== Cdc27 (Cell division cycle 27 ortholog, isoform A), Drosophila melanogaster [Q9VS37] ==

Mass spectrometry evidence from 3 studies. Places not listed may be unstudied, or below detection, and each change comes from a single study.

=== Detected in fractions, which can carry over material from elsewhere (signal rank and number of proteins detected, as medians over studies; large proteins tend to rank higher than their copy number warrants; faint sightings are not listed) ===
- embryo, nucleus	rank 600 of 3600 (1 study)

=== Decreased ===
- Fl(2)d knockdown vs lacZ control knockdown [Drosophila S2R+ cells]: 1.9× (n=4)

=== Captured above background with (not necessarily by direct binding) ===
- hangover-GFP anti-GFP IP vs untagged control anti-GFP IP [nuclear extracts of Drosophila S2 cells]: 110× (n=3)